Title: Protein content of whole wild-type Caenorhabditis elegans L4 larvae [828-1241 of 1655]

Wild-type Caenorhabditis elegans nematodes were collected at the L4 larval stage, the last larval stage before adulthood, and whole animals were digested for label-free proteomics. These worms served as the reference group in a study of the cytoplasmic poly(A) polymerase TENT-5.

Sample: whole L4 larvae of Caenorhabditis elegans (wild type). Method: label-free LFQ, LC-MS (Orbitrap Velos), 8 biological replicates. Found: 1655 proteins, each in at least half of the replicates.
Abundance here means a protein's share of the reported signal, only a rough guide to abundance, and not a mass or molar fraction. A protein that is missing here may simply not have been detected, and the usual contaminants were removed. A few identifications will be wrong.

Gene name,Accession,Protein name,Abundance (ppm),Found in
imb-1,Q9BIB8,Importin N-terminal domain-containing protein,140,8/8
fat-6,G5EGN2,Delta(9)-fatty-acid desaturase fat-6,140,8/8
nsun-2,Q9BL15,tRNA (cytosine(34)-C(5))-methyltransferase,140,8/8
vps-13a,Q8T3D2,Vacuolar protein sorting-associated protein 13,140,8/8
tspo-1,B3WFW9,TspO/MBR family protein,140,8/8
klp-17,Q5FC71,Kinesin-like protein,140,8/8
lpr-3,G5EEA2,LiPocalin-Related protein,140,8/8
vbh-1,Q9N3F4,RNA helicase,140,8/8
CELE_R06C1.4,O62337,RRM domain-containing protein,140,8/8
cnx-1,P34652,Calnexin,140,8/8
CELE_F21D5.7,G5EE80,Signal recognition particle 54 kDa protein,140,8/8
ubc-18,Q21633,Ubiquitin-conjugating enzyme E2 ubc-18,140,8/8
CELE_F56D3.1,Q20877,Apple domain-containing protein,140,8/8
rho-1,Q22038,Ras-like GTP-binding protein rhoA,130,8/8
CELE_F20G2.2,Q93545,"DeHydrogenases, Short chain",130,8/8
mrpl-12,O18180,"Mitochondrial Ribosomal Protein, Large",130,8/8
pfd-5,Q21993,Probable prefoldin subunit 5,130,8/8
CELE_W01A11.1,Q23068,Epoxide hydrolase,130,8/8
gpc-2,G5ECT6,G protein gamma domain-containing protein,130,8/8
ztf-7,Q20448,Zinc finger protein ztf-7,130,8/8
K11H3.3,P34519,"Putative tricarboxylate transport protein, mitochondrial",130,8/8
tin-44,O02161,Probable mitochondrial import inner membrane translocase subunit tin-44,130,8/8
agxt-1,Q94055,Serine--pyruvate aminotransferase,130,8/8
vha-1,Q21898,V-type proton ATPase 16 kDa proteolipid subunit c 1,130,7/8
manf-1,Q9N3B0,Mesencephalic astrocyte-derived neurotrophic factor homolog,130,8/8
ccg-1,Q9NA39,Conserved Cysteine/Glycine domain protein,130,8/8
haf-4,Q9TZD9,ABC-type antigen peptide transporter,130,7/8
let-70,P35129,Ubiquitin-conjugating enzyme E2 2,130,7/8
T22D1.3,Q9GZH3,Inosine-5'-monophosphate dehydrogenase,130,8/8
baf-1,Q03565,Barrier-to-autointegration factor 1,130,8/8
C46G7.2,O02141,Uncharacterized protein,130,8/8
CELE_T03F1.11,P91423,EF-hand domain-containing protein,130,8/8
ndub-3,Q18095,NADH dehydrogenase [ubiquinone] 1 beta subcomplex subunit 3,130,8/8
cchl-1,P53703,Probable holocytochrome-c-type synthase,130,8/8
prp-8,P34369,Pre-mRNA-splicing factor 8 homolog,130,8/8
acs-11,Q20264,Fatty Acid CoA Synthetase family,130,8/8
vha-19,Q9TYW1,V-type proton ATPase subunit S1,130,8/8
ech-4,Q09603,"Delta(3),Delta(2)-enoyl-CoA isomerase",130,8/8
CELE_T24B8.3,Q7JLZ9,Prothymosin alpha,130,8/8
prps-1,Q95QB6,ribose-phosphate diphosphokinase,130,8/8
lpd-9,Q22641,LiPid Depleted,130,7/8
cpt-2,G5ECS9,Calponin-homology (CH) domain-containing protein,130,8/8
ostd-1,P91390,Dolichyl-diphosphooligosaccharide--protein glycosyltransferase subunit 2,120,8/8
unc-112,Q18685,Protein unc-112,120,8/8
nep-22,Q22763,Neprilysin,120,8/8
qdpr-1,Q9XVJ3,Dihydropteridine reductase,120,8/8
ctb-1,P24890,Cytochrome b,120,7/8
dnj-13,Q20774,DnaJ homolog subfamily B member 13,120,8/8
bcat-1,P54688,"Branched-chain-amino-acid aminotransferase, cytosolic",120,8/8
cdr-6,G5EET3,CaDmium Responsive,120,8/8
sec-11,Q9N3D0,Signal peptidase complex catalytic subunit SEC11,120,8/8
pcp-3,O02252,Peptidase S28,120,7/8
tiar-1,Q95QV8,Cytotoxic granule-associated RNA binding protein tiar-1,120,8/8
CELE_T27E9.2,O45864,Cytochrome b-c1 complex subunit 6,120,7/8
hrpk-1,P91277,Heterogeneous nuclear ribonucleoprotein K homolog,120,8/8
maoc-1,Q19058,MaoC-like domain-containing protein,120,8/8
tnc-2,Q09665,"Troponin C, isoform 2",120,8/8
C29F5.1,Q18310,START domain-containing protein,120,8/8
nuo-3,O18236,NADH dehydrogenase [ubiquinone] 1 alpha subcomplex subunit 6,120,8/8
ZK1073.1,O02485,Uncharacterized protein ZK1073.1,120,7/8
sptl-1,P91079,Serine palmitoyltransferase 1,120,8/8
aly-3,Q21559,Chromatin target of PRMT1 protein C-terminal domain-containing protein,120,8/8
tomm-40,Q18090,Mitochondrial import receptor subunit TOM40 homolog,120,8/8
clik-3,O61848,CaLponIn-liKe proteins,120,7/8
sucl-2,O02642,"Succinate--CoA ligase [ADP/GDP-forming] subunit alpha, mitochondrial",120,8/8
eif-1.a,Q9TXU7,Eukaryotic translation initiation factor 4C,120,8/8
csr-1,H2KZD5,Piwi domain-containing protein,120,8/8
nra-2,A5JYX8,Nicalin,120,8/8
tomm-22,O17287,Mitochondrial import receptor subunit TOM22 homolog,120,8/8
asna-1,P30632,ATPase asna-1,110,8/8
snr-6,Q9XTU6,Probable small nuclear ribonucleoprotein E,110,7/8
idpc-3,Q5FC67,"Intrinsically Disordered Protein, class C",110,8/8
mboa-6,O01925,Lysophospholipid acyltransferase 5,110,8/8
mthf-1,Q17693,Probable methylenetetrahydrofolate reductase (NADPH),110,8/8
mec-12,P91910,Tubulin alpha-3 chain,110,7/8
CELE_Y43F8B.1,D9PTN8,MIF4G domain-containing protein,110,8/8
hsp-16.48,P02513,Heat shock protein Hsp-16.48/Hsp-16.49,110,6/8
gspd-1,Q27464,Glucose-6-phosphate 1-dehydrogenase,110,8/8
nova-1,Q9GRY9,K Homology domain-containing protein,110,8/8
R12E2.11,O61790,Orotate phosphoribosyltransferase,110,8/8
idhg-2,Q95YD8,Isocitrate dehydrogenase,110,7/8
pbs-7,P90868,Proteasome subunit beta,110,8/8
hsp-17,Q7JP52,SHSP domain-containing protein,110,8/8
egl-4,O76360,cGMP-dependent protein kinase egl-4,110,7/8
spcs-3,P34525,Signal peptidase complex subunit 3,110,8/8
plin-1,A8WHP8,Perilipin-1 homolog,110,8/8
W03F9.1,O16999,Zinc finger protein ZPR1 homolog,110,8/8
acox-1.2,O62137,Acyl-coenzyme A oxidase acox-1.2,110,7/8
tdo-2,Q09474,"Tryptophan 2,3-dioxygenase",110,8/8
nkat-3,Q5FC69,Kynurenine--oxoglutarate transaminase,110,7/8
dnj-29,Q9U1V9,J domain-containing protein,110,7/8
ost-1,P34714,SPARC,110,8/8
acox-1.1,O62140,Acyl-coenzyme A oxidase acox-1.1,110,7/8
alh-10,Q18822,Aldehyde dehydrogenase domain-containing protein,110,7/8
ccdc-47,Q23382,PAT complex subunit CCDC47,110,8/8
marb-1,Q20062,Isochorismatase domain-containing protein 1,110,8/8
lpd-7,Q95Y89,Pescadillo homolog,110,8/8
CELE_T19D12.4,Q2V4T0,VWFA domain-containing protein,110,8/8
hpo-29,Q8WTL6,"N-alpha-acetyltransferase 16, NatA auxiliary subunit",110,8/8
cysl-3,O01592,Cysteine synthase 3,110,8/8
htz-1,Q27511,Histone H2A.V,110,8/8
ndua-13,O44955,NADH dehydrogenase [ubiquinone] 1 alpha subcomplex subunit 13,110,7/8
skr-3,G5EE67,Skp1-related protein,110,8/8
C05D11.1,P48053,Uncharacterized protein C05D11.1,100,8/8
CELE_R102.2,Q21888,DUF4440 domain-containing protein,100,8/8
abcf-3,Q20306,ABC transporter domain-containing protein,100,8/8
CELE_Y48G10A.1,G5EF86,S-formylglutathione hydrolase,100,8/8
tag-18,Q22508,Uncharacterized protein,100,8/8
usp-14,Q17361,Ubiquitin carboxyl-terminal hydrolase 14,100,8/8
CELE_F53F4.11,Q20720,Ribosomal L1 domain-containing protein,100,8/8
yrs-2,G5ED95,Tyrosine--tRNA ligase,100,8/8
acs-14,Q19339,4-coumarate--CoA ligase,100,8/8
prp-19,Q10051,Pre-mRNA-processing factor 19,100,8/8
nspg-9,O17954,DUF19 domain-containing protein,100,8/8
dod-19,O61874,IgGFc_binding domain-containing protein,100,8/8
abts-1,G5EDF4,Anion exchange protein,100,8/8
CELE_T24H7.2,Q22758,Hypoxia up-regulated protein 1,100,8/8
C14C10.5,N1NTN5,Proteasome activator complex subunit 4,100,7/8
pfd-4,Q17435,Probable prefoldin subunit 4,100,8/8
pfd-1,Q17827,Probable prefoldin subunit 1,99,8/8
upp-1,Q23588,Uridine and thymidine phosphorylase,99,8/8
acs-4,Q20121,long-chain-fatty-acid--CoA ligase,99,8/8
C17F4.7,Q9BKP8,MD-2-related lipid-recognition domain-containing protein,99,7/8
CELE_Y69E1A.5,Q9XW37,Phosphatidylethanolamine-binding protein,99,7/8
ntfc-1,Q9TZC8,Cytosolic purine 5'-nucleotidase,99,8/8
nsun-1,Q9TYV5,26S rRNA (cytosine-C(5))-methyltransferase nsun-1,99,8/8
gpdh-3,P90795,"Probable glycerol-3-phosphate dehydrogenase, mitochondrial",98,8/8
CELE_W04C9.2,Q9TZE0,MICOS complex subunit MIC13,98,7/8
ncx-2,H2KYP3,Calx-beta domain-containing protein,98,7/8
spp-10,Q4JFH6,Saposin B-type domain-containing protein,98,8/8
C02D5.4,D7SFI3,Glutathione S-transferase omega,98,8/8
dad-1,P52872,Dolichyl-diphosphooligosaccharide--protein glycosyltransferase subunit dad-1,98,8/8
B0495.7,Q09216,Putative endoplasmic reticulum metallopeptidase 1-A,97,8/8
tomm-70,Q02335,Mitochondrial import receptor subunit tomm-70,97,8/8
rad-23,Q23451,UV excision repair protein RAD23,97,8/8
eftu-2,Q23463,Tr-type G domain-containing protein,97,7/8
ran-4,Q21735,Probable nuclear transport factor 2,97,8/8
T26C12.1,O61856,2-hydroxyacyl-CoA lyase 2,97,8/8
rpia-1,P41994,Probable-ribose 5-phosphate isomerase,96,8/8
CELE_Y51F10.7,Q8TA47,MD-2-related lipid-recognition domain-containing protein,96,8/8
nifk-1,Q22135,RRM domain-containing protein,96,8/8
paic-1,Q10457,Probable multifunctional protein ADE2,96,8/8
O61217,O61217,Purine nucleoside phosphorylase,96,7/8
his-24,P10771,Histone 24,95,8/8
yop-1,Q9N4G8,Receptor expression-enhancing protein,95,8/8
CELE_F25D1.5,Q19774,"DeHydrogenases, Short chain",95,7/8
nduc-2,Q9BL33,NADH dehydrogenase [ubiquinone] 1 subunit C2,94,8/8
CELE_F32A11.1,O62198,Mitochondrial import inner membrane translocase subunit Tim21,94,8/8
CELE_F46G10.1,Q20476,BTB domain-containing protein,94,8/8
CELE_F52A8.1,Q20637,Uncharacterized protein,94,8/8
ndub-11,O44509,"NADH dehydrogenase [ubiquinone] 1 beta subcomplex subunit 11, mitochondrial",94,8/8
txl-1,G5EES9,Thioredoxin-like protein,94,7/8
rpn-12,Q23449,26S proteasome non-ATPase regulatory subunit 8,94,7/8
ampd-1,H2KZ18,AMP deaminase,94,8/8
glb-1,P30627,Globin-like protein,94,8/8
mlt-11,H9G336,Papilin,93,8/8
fkb-1,F1LIM6,Peptidyl-prolyl cis-trans isomerase,93,8/8
gyf-1,Q09237,GYF domain-containing protein gyf-1,93,8/8
ndab-1,Q9U241,Acyl carrier protein,93,8/8
CELE_K04C2.2,Q21210,DNA polymerase V,93,7/8
gmps-1,Q09580,Probable GMP synthase [glutamine-hydrolyzing],93,7/8
lys-4,Q20964,LYSozyme,92,7/8
mvk-1,Q9N4Z7,GHMP kinase C-terminal domain-containing protein,92,8/8
ndub-5,H2KYV1,"NADH dehydrogenase [ubiquinone] 1 beta subcomplex subunit 5, mitochondrial",92,8/8
hach-1,Q8MNT7,"3-hydroxyisobutyryl-CoA hydrolase, mitochondrial",92,8/8
F14E5.2,Q19459,Golgi apparatus protein 1 homolog,92,7/8
CELE_F48E8.3,Q09567,fumarate reductase (NADH),92,8/8
cra-1,Q21986,N-terminal acetyltransferase B complex subunit NAA25 homolog,92,8/8
fkb-3,O16309,Peptidyl-prolyl cis-trans isomerase,91,7/8
F33H2.3,O62220,Acidic leucine-rich nuclear phosphoprotein 32-related protein 1,91,8/8
T20B12.7,P41847,Anamorsin homolog,91,8/8
CELE_ZK1320.9,Q09657,Acetyl-CoA hydrolase,90,7/8
snr-1,Q17348,Small nuclear ribonucleoprotein Sm D3,90,7/8
usp-5,P91502,Ubiquitin carboxyl-terminal hydrolase,89,8/8
ubc-13,Q95XX0,Ubiquitin-conjugating enzyme E2 13,88,8/8
dhs-25,Q19246,(3R)-3-hydroxyacyl-CoA dehydrogenase,88,8/8
cpr-1,P25807,Gut-specific cysteine proteinase,87,6/8
CELE_R05H5.3,Q21763,protein-disulfide reductase,86,8/8
cas-1,H2L023,Adenylyl cyclase-associated protein,86,8/8
misc-1,P90992,Mitochondrial 2-oxoglutarate/malate carrier protein,86,8/8
plst-1,U4PBU8,Calponin-homology (CH) domain-containing protein,86,8/8
eif-1,Q967F1,SUI1 domain-containing protein,86,7/8
math-33,G3MU81,Ubiquitin carboxyl-terminal hydrolase,86,7/8
ima-3,Q19969,Importin subunit alpha-3,86,8/8
erp-44.2,Q17688,Endoplasmic reticulum resident protein 44.2,86,8/8
him-1,O01789,Structural maintenance of chromosomes protein 1,86,7/8
CELE_R193.2,Q9N5F6,VWFA domain-containing protein,85,7/8
CELE_F46H5.7,H2L049,AMPK1_CBM domain-containing protein,85,8/8
twf-2,Q20173,Twinfilin,85,8/8
mma-1,Q17974,"Leucine-rich PPR motif-containing protein, mitochondrial",84,8/8
fubl-2,Q7Z145,K Homology domain-containing protein,84,7/8
alh-7,O02266,"Succinate-semialdehyde dehydrogenase, mitochondrial",84,8/8
ife-1,O45551,Eukaryotic translation initiation factor 4E-1,84,8/8
mbug-1,G5EC22,CUB-like domain-containing protein,84,7/8
K12H4.5,P34526,Uncharacterized protein K12H4.5,83,8/8
tfg-1,Q9U1W1,Protein tfg-1,83,4/8
ttr-2,P34500,Transthyretin-like protein 2,83,7/8
CELE_ZK1307.8,G5EC87,Glucosidase 2 subunit beta,83,8/8
ttr-44,E3W741,Transthyretin-like family protein,83,8/8
rml-5,Q95XM5,NAD(P)-binding domain-containing protein,82,8/8
cuc-1,G5EE41,Copper transport protein ATOX1,82,8/8
F49C12.11,Q20588,Translation machinery-associated protein 7 homolog,82,6/8
tsfm-1,Q20819,"Elongation factor Ts, mitochondrial",82,8/8
atx-2,G5ED29,Ataxin-2 homolog,81,7/8
hrpu-2,G4SPY1,RRM domain-containing protein,81,8/8
mlc-5,Q9XVI9,Myosin-2 essential light chain,81,8/8
CELE_F53F1.2,P91997,NADP-dependent oxidoreductase domain-containing protein,80,8/8
ruvb-1,O17607,RuvB-like 1,80,7/8
dhs-21,Q21929,L-xylulose reductase,80,7/8
pah-1,P90925,Phenylalanine-4-hydroxylase,80,8/8
acly-2,P90731,ATP-citrate synthase,79,5/8
mpc-2,O01578,Probable mitochondrial pyruvate carrier 2,79,8/8
cap-2,P34686,F-actin-capping protein subunit beta,79,7/8
gst-20,G5EC71,glutathione transferase,79,8/8
ttr-15,Q22288,Transthyretin-like protein 15,79,8/8
ife-2,Q21693,Eukaryotic translation initiation factor 4E-2,79,7/8
T16G12.1,Q22531,Putative aminopeptidase-2,79,8/8
ttx-7,Q19420,Inositol monophosphatase ttx-7,78,8/8
sqv-4,Q19905,UDP-glucose 6-dehydrogenase,78,8/8
clic-1,P90961,Clathrin light chain,78,8/8
let-716,Q18038,rRNA biogenesis protein RRP5,77,7/8
gsnl-1,Q21253,Gelsolin-like protein 1,77,8/8
ech-7,Q9NEZ8,"Probable enoyl-CoA hydratase, mitochondrial",77,8/8
CELE_T21B6.3,Q22631,Apple domain-containing protein,77,8/8
C32D5.8,Q09489,protein-disulfide reductase,77,5/8
CELE_T04A8.7,Q22137,"1,4-alpha-glucan branching enzyme",77,7/8
gst-5,Q09596,Probable glutathione S-transferase 5,77,8/8
Y57G11C.3,O18229,Putative 6-phosphogluconolactonase,77,7/8
aqp-7,Q21473,Aquaporin-9,77,7/8
inos-1,G5ED01,Inositol-3-phosphate synthase,77,8/8
sax-7,Q18100,Fibronectin type-III domain-containing protein,76,7/8
ngp-1,Q9U365,Nucleolar GTP-binding protein 2,76,8/8
ttr-8,Q95Y93,Transthyretin-like family protein,76,8/8
glrx-3,H2KZJ5,Glutaredoxin 3,75,8/8
metr-1,Q09582,Probable methionine synthase,75,8/8
glrx-5,Q9XTU9,"Glutaredoxin-related protein 5, mitochondrial",75,8/8
pqn-27,H2L2J6,MIF4G domain-containing protein,75,8/8
pqn-52,G5EER0,DUF1080 domain-containing protein,75,7/8
dpf-5,Q9TYX1,acylaminoacyl-peptidase,74,7/8
gst-28,Q9NAB2,glutathione transferase,74,8/8
snr-4,Q18786,Probable small nuclear ribonucleoprotein Sm D2,74,5/8
hsp-75,Q2L6Y6,Histidine kinase/HSP90-like ATPase domain-containing protein,74,7/8
srp-7,G5EBT3,Serine or cysteine protease inhibitor,74,8/8
ubc-9,Q95017,SUMO-conjugating enzyme UBC9,73,8/8
imp-2,P49049,Intramembrane protease 2,73,7/8
nfs-1,O61741,cysteine desulfurase,73,7/8
pat-12,Q95QA6,Protein pat-12,72,8/8
ctsa-3.1,P52716,Serine carboxypeptidase ctsa-3.1,72,8/8
pfn-3,Q21193,Profilin-3,72,7/8
nsf-1,Q94392,Vesicle-fusing ATPase,72,8/8
pfd-3,O18054,Probable prefoldin subunit 3,72,8/8
CELE_R12E2.13,O61793,MIR domain-containing protein,72,8/8
emb-9,P17139,Collagen alpha-1(IV) chain,72,6/8
ugt-62,Q21603,UDP-glucuronosyltransferase,71,7/8
CELE_R13H4.2,K8ESK7,Uncharacterized protein,71,7/8
alg-1,G5EGR6,Protein argonaute,71,7/8
srpa-68,Q20822,Signal recognition particle subunit SRP68,71,7/8
C43E11.9,P91154,60S ribosome subunit biogenesis protein NIP7 homolog,70,7/8
F27D4.4,Q93618,Zinc finger CCCH domain-containing protein 15 homolog,70,8/8
ogdh-2,Q23629,Probable 2-oxoadipate dehydrogenase complex component E1 homolog,70,7/8
CELE_F35D11.4,Q20034,CYTH domain-containing protein,70,8/8
col-159,Q20922,Nematode cuticle collagen N-terminal domain-containing protein,70,7/8
rab-7,Q23146,Ras-related protein Rab-7a,70,8/8
ppm-1.G,P49595,Protein phosphatase ppm-1.G,70,8/8
ZC434.8,Q27535,Probable arginine kinase ZC434.8,70,8/8
B0511.6,O61815,ATP-dependent RNA helicase,69,7/8
mtss-1,P34496,"Single-stranded DNA-binding protein, mitochondrial",69,8/8
CELE_R07E3.1,Q2L6U9,Papain family cysteine protease,69,8/8
iffb-1,G5EGT7,Eukaryotic translation initiation factor 5B,69,6/8
famh-136,P30629,FAM161 homolog famh-136,69,7/8
nucb-1,Q20384,NUCleoBindin homolog,69,8/8
let-721,Q11190,"Electron transfer flavoprotein-ubiquinone oxidoreductase, mitochondrial",69,8/8
tni-4,O44572,Troponin I 4,68,8/8
pbs-6,P34286,Proteasome subunit beta type-1,68,5/8
tppp-1,P91127,Tubulin polymerization-promoting protein homolog,68,7/8
cdd-1,Q22922,Cytidine deaminase,68,8/8
V6CJY2,V6CJY2,Ubiquitin carboxyl-terminal hydrolase,68,8/8
CELE_R09H10.5,Q21884,EGF-like domain-containing protein,68,8/8
ttr-41,Q86NH9,Transthyretin-like family protein,68,8/8
dig-1,Q09165,Mesocentin,68,7/8
cey-2,P91306,CSD domain-containing protein,68,8/8
CELE_ZK909.3,O18307,"Guanosine-3',5'-bis(diphosphate) 3'-pyrophosphohydrolase MESH1",67,7/8
grwd-1,Q9N393,Glutamate-rich WD repeat-containing protein 1,67,8/8
CELE_F20D1.3,Q93535,Protein Skeletor,67,7/8
uaf-1,P90978,Splicing factor U2AF 65 kDa subunit,67,8/8
pept-1,Q21219,Peptide transporter family 1,67,7/8
oxy-5,A7DT45,Uncharacterized protein,67,8/8
spp-3,Q22336,Saposin B-type domain-containing protein,67,7/8
K12H4.3,P34524,Ribosome biogenesis protein BRX1 homolog,67,7/8
pfd-2,Q9N5M2,Prefoldin subunit 2,66,8/8
CELE_T04A11.1,G5EG50,Phenazine biosynthesis-like domain-containing protein,66,7/8
col-149,Q17417,Nematode cuticle collagen N-terminal domain-containing protein,66,6/8
F52B11.2,Q9XUE6,Probable phosphomannomutase,66,7/8
pcbd-1,Q9TZH6,Putative pterin-4-alpha-carbinolamine dehydratase,65,6/8
ufm-1,P34661,Ubiquitin-fold modifier 1,65,5/8
hxk-2,Q9XU15,Hexokinase,65,7/8
CELE_F58B4.5,Q20974,CHK kinase-like domain-containing protein,65,7/8
xdh-1,O17892,xanthine dehydrogenase,64,7/8
elo-6,Q20303,Long chain fatty acid elongase 6,64,7/8
mca-2,Q9TYP9,Calcium-transporting ATPase,64,7/8
dpm-1,Q9TYJ7,Dolichol-phosphate mannosyltransferase subunit 1,64,8/8
slc-25a18.1,Q93540,Mitochondrial glutamate carrier 1,64,8/8
B0395.3,Q17499,Choline/carnitine acyltransferase domain-containing protein,64,7/8
C49F8.3,Q18709,Domain of unknown function DB domain-containing protein,63,5/8
decr-1.1,Q93761,Uncharacterized oxidoreductase F53C11.3,63,8/8
acs-1,Q9UAV8,"Medium-chain acyl-CoA ligase ACSF2, mitochondrial",63,8/8
pud-4,M1ZMJ3,Up-regulated in Daf-2 domain-containing protein,63,8/8
CELE_Y53G8AR.6,Q9N3G0,SAP domain-containing protein,63,7/8
fat-4,G5EG11,Delta(5) fatty acid desaturase fat-4,63,7/8
vha-4,G5EDB8,V-type proton ATPase 21 kDa proteolipid subunit c'',63,6/8
atgp-1,Q9XVU3,alpha-glucosidase,63,7/8
grd-13,Q7Z2A9,GRounDhog (Hedgehog-like family),63,6/8
apa-2,Q22601,AP-2 complex subunit alpha,62,7/8
fat-1,Q9NEQ0,Omega-3 fatty acid desaturase fat-1,62,8/8
mog-2,Q9BLB6,Probable U2 small nuclear ribonucleoprotein A',62,8/8
tax-6,Q0G819,Serine/threonine-protein phosphatase 2B catalytic subunit,62,8/8
pph-5,Q9NES8,Serine/threonine-protein phosphatase 5,62,6/8
rab-5,P91857,small monomeric GTPase,62,7/8
ifd-1,Q86DC6,Intermediate filament protein ifd-1,62,7/8
sds-22,P45969,Protein phosphatase 1 regulatory subunit SDS22 homolog,62,7/8
tni-3,Q9XUN9,Troponin I 3,62,7/8
rpn-11,O76577,26S proteasome non-ATPase regulatory subunit 14,62,7/8
srrt-1,Q966L5,Serrate RNA effector molecule homolog,61,7/8
dif-1,Q27257,Protein dif-1,61,7/8
inx-15,O61786,Innexin,61,7/8
C14H10.3,B1Q255,Pyridoxal-dependent decarboxylase domain-containing protein 1,61,8/8
ucr-2.3,Q9TZ33,Peptidase M16 N-terminal domain-containing protein,61,7/8
erp-44.1,G5EFF8,Thioredoxin domain-containing protein,61,7/8
C36A4.4,Q18493,Probable UDP-N-acetylglucosamine pyrophosphorylase,61,7/8
emc-2,O76630,ER membrane protein complex subunit 2,61,7/8
lfi-1,H2L0I3,Rootletin-like coiled-coil domain-containing protein,61,8/8
gcsh-2,Q20634,Glycine cleavage system H protein,61,6/8
cox-7c,O18687,Cytochrome c oxidase polypeptide VIIc,60,7/8
dss-1,Q95Y72,Probable 26S proteasome complex subunit dss-1,60,7/8
drr-2,O45781,RRM domain-containing protein,60,8/8
eif-2beta,Q21230,Eukaryotic translation initiation factor 2 subunit 2,60,7/8
lys-8,Q09975,LYSozyme,60,7/8
psme-3,Q95PZ7,Proteasome activator complex subunit 3,60,7/8
CELE_R31.2,Q1NZ17,ANK_REP_REGION domain-containing protein,60,6/8
nmy-1,Q20641,Myosin-11,60,7/8
gss-1,Q21549,Glutathione synthetase,60,6/8
sel-9,O17528,Suppressor/enhancer of lin-12 protein 9,60,6/8
hum-4,C6KRJ0,Myosin motor domain-containing protein,59,7/8
CELE_F40A3.6,O16266,Uncharacterized protein,59,7/8
arx-2,P53489,Actin-related protein 2,59,7/8
srap-1,G5EDB1,Apple domain-containing protein,58,8/8
fce-1,Q9XVE5,CAAX prenyl protease 1 homolog,58,7/8
kcc-1,N1NVB5,Solute carrier family 12 member 6,58,8/8
kin-1,P21137,cAMP-dependent protein kinase catalytic subunit,58,7/8
lec-10,G5EBV4,Galectin,58,6/8
CELE_E04F6.9,Q19064,Periplasmic protein,57,7/8
F08B12.4,Q19191,Uncharacterized protein F08B12.4,57,7/8
Q17686,Q17686,Aminoacylase-1,57,6/8
top-2,Q23670,DNA topoisomerase 2 top-2,57,8/8
far-6,Q9XUB7,Fatty-acid and retinol-binding protein 1,57,8/8
rpn-10,O61742,26S proteasome non-ATPase regulatory subunit 4,57,6/8
nduo-4,P24892,NADH-ubiquinone oxidoreductase chain 4,57,7/8
snr-2,P91918,Probable small nuclear ribonucleoprotein-associated protein B,56,7/8
eel-1,Q9GUP2,HECT-type E3 ubiquitin transferase,56,7/8
vps-32.1,Q18886,Charged multivesicular body protein 4b,56,8/8
CELE_Y47G6A.21,Q9BL81,"DeHydrogenases, Short chain",55,8/8
txdc-17,Q9BL27,Thioredoxin domain-containing protein 17,55,5/8
let-630,Q9N584,Small ribosomal subunit protein mS39,55,7/8
CELE_F08F3.4,Q22945,"L-threonine 3-dehydrogenase, mitochondrial",55,7/8
F56F10.1,P90893,Putative serine protease F56F10.1,55,7/8
cdkr-3,Q9U2Y2,CDK5RAP3 protein homolog,55,8/8
nud-1,G5EE74,Nuclear migration protein nudC,54,7/8
set-18,Q8I4F7,Histone-lysine N-methyltransferase set-18,54,8/8
nduo-5,P24896,NADH-ubiquinone oxidoreductase chain 5,54,8/8
R102.4,Q21890,Uncharacterized protein R102.4,54,7/8
CELE_R10H10.3,Q21916,CUB domain-containing protein,54,7/8
ppw-1,A0A0U1RML6,Piwi-like protein,54,7/8
dpy-4,O62432,Nematode cuticle collagen N-terminal domain-containing protein,53,7/8
CELE_F52E1.14,Q2PJ97,ZP domain-containing protein,53,7/8
spp-17,Q8WSN3,Saposin B-type domain-containing protein,53,7/8
mct-6,O17328,Major facilitator superfamily (MFS) profile domain-containing protein,53,6/8
unc-45,G5EG62,UNC-45,53,7/8
cyn-6,P52014,Peptidyl-prolyl cis-trans isomerase 6,53,5/8
atln-1,Q9BMU4,GB1/RHD3-type G domain-containing protein,53,6/8
toe-1,Q23495,HEAT repeat-containing protein 1 homolog,53,7/8
CELE_F25H2.4,Q93568,MPN domain-containing protein,53,8/8
ppw-2,Q9N585,Piwi-like protein,53,7/8
sup-1,Q9XWU2,Protein SUP-1,52,4/8
dhs-12,G5EG13,NAD(P)-binding protein,52,7/8
ttr-24,H2KMI9,DUF4150 domain-containing protein,52,6/8
mup-4,Q21281,Transmembrane matrix receptor MUP-4,52,8/8
CELE_Y46E12BL.2,Q965N8,Ribosomal RNA-processing protein 12-like conserved domain-containing protein,52,7/8
pat-4,Q9TZC4,Integrin-linked protein kinase homolog pat-4,51,6/8
spig-15,O17685,Acyl carrier protein,51,7/8
CELE_D2092.4,P91194,Thioredoxin domain-containing protein,51,8/8
gsp-1,Q27497,Serine/threonine-protein phosphatase PP1-alpha,51,7/8
clec-50,Q9XUL7,C-type lectin domain-containing protein,51,7/8
tag-10,A0A131MBC3,DPPIV_N domain-containing protein,51,7/8
F07F6.4,Q09531,Uncharacterized protein F07F6.4,51,7/8
K02D10.1,P34492,Putative NipSnap protein K02D10.1,50,6/8
gpd-4/gpd-1,P17331,Glyceraldehyde-3-phosphate dehydrogenase 4,50,6/8
copz-1,O17901,Probable coatomer subunit zeta,50,8/8
imph-1,Q6A582,K Homology domain-containing protein,50,7/8
cdr-2,G5ECX9,CaDmium Responsive,50,7/8
dur-1,Q7JLY2,Dauer Up-Regulated,50,7/8
C48E7.1,O02082,Uncharacterized protein,49,7/8
CELE_D1086.3,O17725,T20D4.11-like domain-containing protein,49,5/8
inx-13,O44887,Innexin,49,7/8
CELE_Y106G6H.8,Q9U2Z9,Transmembrane protein 256 homolog,49,4/8
CELE_Y7A5A.1,Q9XVZ2,Delta(24)-sterol reductase,49,8/8
acds-10,O01590,Acyl-CoA dehydrogenase family member 11,49,7/8
zyx-1,Q9U3F4,Zyxin,49,7/8
rnp-4,Q21832,RNA-binding protein rnp-4,49,7/8
bre-1/gmd-2,Q18801,"GDP-mannose 4,6 dehydratase 1",49,5/8
scpl-4,Q22647,Mitochondrial import inner membrane translocase subunit TIM50,49,7/8
gst-13,Q22814,glutathione transferase,48,8/8
endu-2,Q9GYM9,EndoU domain-containing protein,48,7/8
snr-3,Q10013,Probable small nuclear ribonucleoprotein Sm D1,48,8/8
sptl-2,Q20375,Serine palmitoyltransferase 2,48,7/8